**Uncharacterized protein YHR097C (YHR097C) in Saccharomyces cerevisiae [P38809]**

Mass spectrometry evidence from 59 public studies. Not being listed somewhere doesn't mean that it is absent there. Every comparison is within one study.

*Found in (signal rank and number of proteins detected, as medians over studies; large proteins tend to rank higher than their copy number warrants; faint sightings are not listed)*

colonies [rank 890 of 2500 (1 study)]
meiotic cells [rank 1300 of 2600 (1 study)]
cultured cells [rank 1600 of 3500 (45 studies, middle half 1000 to 2000)]

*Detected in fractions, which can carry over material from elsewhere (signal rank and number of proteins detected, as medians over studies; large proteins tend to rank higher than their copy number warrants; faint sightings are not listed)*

cultured cells, crude membranes [rank 840 of 3500 (1 study)]

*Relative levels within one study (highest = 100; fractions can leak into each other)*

fractions of cultured cells: ER membranes, Rtn1 immunoisolation 100, crude membranes 56, whole 30, carbonate-washed membranes 16

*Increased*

wild-type Saccharomyces cerevisiae cells grown in SCD medium; tunicamycin (4 h) vs untreated: 9.8x (n=4)
wild-type Saccharomyces cerevisiae cells grown in SCD medium; tunicamycin (2 h) vs untreated: 2.4x (n=4)
wild-type Saccharomyces cerevisiae cells grown in SCD medium; tunicamycin (4 h) vs untreated, in rpn4 deletion cells: 7.8x (n=4)
Saccharomyces cerevisiae cells in culture, treated with bortezomib; heat stress 37 °C for 30 min vs 25 °C, both with bortezomib: 2.3x (n=3)
Saccharomyces cerevisiae cells; 37 °C for 60 min vs 25 °C, wild type: 4.3x (n=3)
diploid SK1 budding yeast cells; 10 h vs 0 h in sporulation medium: 1.5x (n=3)
Saccharomyces cerevisiae BY4741 cells; 2 h glycerol at 37°C vs glucose, wild type: 2.8x (n=4)
whole-cell homogenate of Saccharomyces cerevisiae (strain SSY122) cells grown in SCD medium; 8 mM DTT (2 h) vs untreated: 7.6x (n=3)
whole-cell homogenate of Saccharomyces cerevisiae (strain SSY122) cells grown in SCD medium; 2 ug/ml tunicamycin (3 h) vs untreated: 9.4x (n=3)
Saccharomyces cerevisiae cells; ethanol vs glucose as carbon source, wild type: 1.8x (n=4)
haploid Saccharomyces cerevisiae cells grown in SCD medium; glucose starvation in SC medium for 20 h vs exponential growth in glucose medium: 1.9x (n=4)
mitochondria isolated from Saccharomyces cerevisiae YPH499 cells; 37 °C vs 23 °C in wild type: 1.8x (n=4)

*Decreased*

chromatin fraction of alpha-factor G1-arrested Saccharomyces cerevisiae cells; Zeocin vs untreated, in wild-type cells: 1.3x (n=3)
whole-cell extract of alpha-factor G1-arrested Saccharomyces cerevisiae cells; Zeocin vs untreated, in arp8 deletion cells: 1.7x (n=3)
Saccharomyces cerevisiae cells; Hsf1 depletion with Msn2/Msn4 deletion vs wild type, at 37 °C for 60 min: 2.7x (n=2)
Saccharomyces cerevisiae anchor-away strain cells; Hsf1 depletion with Msn2/Msn4 deletion vs control strain, at 37 °C for 30 min: 2.7x (n=3)
Saccharomyces cerevisiae cells; 2 h recovery vs YPE growth, wild type: 2.2x (n=3)
Saccharomyces cerevisiae W303-derived yeast cells; pho81 deletion vs wild type, both under phosphate starvation: 1.5x (n=3)
Saccharomyces cerevisiae W303-derived yeast cells; atg13 deletion vs wild type, both under nitrogen starvation: 1.9x (n=3)
Saccharomyces cerevisiae W303-derived yeast cells; atg13 pho81 double deletion vs wild type, both under nitrogen starvation: 1.9x (n=3)
clarified lysate of Saccharomyces cerevisiae BY4742 cells from log-phase culture; desiccated and rehydrated soluble fraction vs total lysate: 1.6x (n=3)
haploid Saccharomyces cerevisiae cells grown in SCD medium; antimycin A vs no antimycin A, 20 h glucose starvation: 2x (n=4)

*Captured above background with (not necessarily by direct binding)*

anti-GFP pull-downs from rapamycin-treated Saccharomyces cerevisiae cells; eGFP-Atg8 pull-down (wild-type Ede1) vs untagged control: 2x (n=4)
Xrn1-TAP affinity purifications from Saccharomyces cerevisiae (BY4741 background) vs total cell extracts of Saccharomyces cerevisiae Xrn1-TAP strain (BY4741 background); Xrn1-TAP eluate vs total cell extract, post-diauxic shift: 8x (n=3)
streptavidin pull-downs from biotin-labelled Saccharomyces cerevisiae cells treated with rapamycin (200 ng/ml, 30 min); TurboID-V5-Rts3 vs TurboID-V5-Envy: 3.5x (n=3)
streptavidin pull-downs from biotin-labelled Saccharomyces cerevisiae cells treated with rapamycin (200 ng/ml, 30 min); TurboID-V5-Rts3 vs NLS-TurboID-V5-Envy: 2.6x (n=3)
anti-HA immunoprecipitates from isolated mitochondria of Saccharomyces cerevisiae; Aim11-HA pull-down vs empty vector: 8.3x (n=2)

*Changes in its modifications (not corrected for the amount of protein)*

S203 phosphorylation (P38809): Saccharomyces cerevisiae cells grown in synthetic dextrose complete medium; rapamycin for 1 h vs untreated, in npr1 deletion cells: 1.9x higher (n=3)
S203 phosphorylation (P38809): Saccharomyces cerevisiae cells grown in SD medium; 8 days of starvation vs exponential growth, both untreated: quantified only in day 8 untreated (n=3)
S221 phosphorylation (P38809): Saccharomyces cerevisiae cells grown in synthetic dextrose complete medium; rapamycin for 1 h vs untreated, in npr1 deletion cells: 1.7x higher (n=3)
S221 phosphorylation (P38809): Saccharomyces cerevisiae cells grown in SD medium; PKA inhibitor vs untreated, in exponential growth: 3.4x higher (n=3)
S221 phosphorylation (P38809): Saccharomyces cerevisiae wild-type cells grown in synthetic dextrose complete medium; nitrogen starvation vs exponential growth, wild type: 6.2x higher (n=6)
S221 phosphorylation (P38809): Saccharomyces cerevisiae BY4741 cells; starvation vs exponential growth: 8x higher (n=2)
S222 phosphorylation (P38809): Saccharomyces cerevisiae BY4741 cells; starvation vs exponential growth: 6.7x higher (n=2)
S294 phosphorylation (P38809): Saccharomyces cerevisiae BY4741 cells; starvation vs exponential growth: 2.3x lower (n=2)
S315 phosphorylation (P38809): Saccharomyces cerevisiae cells grown in SD medium; heat shock vs exponential growth, both untreated: 2.2x higher (n=3)
S315 phosphorylation (P38809): Saccharomyces cerevisiae BY4741 cells; starvation vs exponential growth: 2.7x higher (n=2)
S338 phosphorylation (P38809): Saccharomyces cerevisiae wild-type cells grown in synthetic dextrose complete medium; nitrogen starvation vs exponential growth, wild type: 1.7x higher (n=6)
S58 phosphorylation (P38809): Saccharomyces cerevisiae wild-type cells grown in synthetic dextrose complete medium; nitrogen starvation vs exponential growth, wild type: 1.6x lower (n=6)
S69 phosphorylation (P38809): Saccharomyces cerevisiae cells grown in SD medium; 8 days of starvation vs exponential growth, both untreated: 3.3x lower (n=3)
T205 phosphorylation (P38809): Saccharomyces cerevisiae cells grown in synthetic dextrose complete medium; rapamycin for 1 h vs untreated, in npr1 deletion cells: 1.9x higher (n=3)
T205 phosphorylation (P38809): Saccharomyces cerevisiae cells grown in SD medium; 8 days of starvation vs exponential growth, both untreated: 5x lower (n=3)
T223 phosphorylation (P38809): Saccharomyces cerevisiae cells grown in SD medium; heat shock vs exponential growth, both untreated: 7x higher (n=3)
T225 phosphorylation (P38809): Saccharomyces cerevisiae cells grown in synthetic dextrose complete medium; rapamycin for 1 h vs untreated, in npr1 deletion cells: 1.7x higher (n=3)
T225 phosphorylation (P38809): Saccharomyces cerevisiae cells grown in SD medium; 8 days of starvation vs exponential growth, both untreated: 2.2x lower (n=3)
T225 phosphorylation (P38809): Saccharomyces cerevisiae BY4741 cells; starvation vs exponential growth: 4.5x higher (n=2)
T313 phosphorylation (P38809): Saccharomyces cerevisiae cells grown in SD medium; heat shock vs exponential growth, both untreated: 2.6x higher (n=3)
T37 phosphorylation (P38809): W303 Saccharomyces cerevisiae cells synchronized in G1 with alpha factor and released; nocodazole mitotic arrest (90 min) vs early S-phase (30 min) after release from G1: 1.7x lower (n=3)
T76 phosphorylation (P38809): Saccharomyces cerevisiae cells grown in synthetic dextrose complete medium; rim15 deletion vs wild type, both treated with rapamycin for 1 h: 3x lower (n=3)
T76 phosphorylation (P38809): Saccharomyces cerevisiae wild-type cells grown in synthetic dextrose complete medium; nitrogen starvation vs exponential growth, wild type: 2.5x lower (n=6)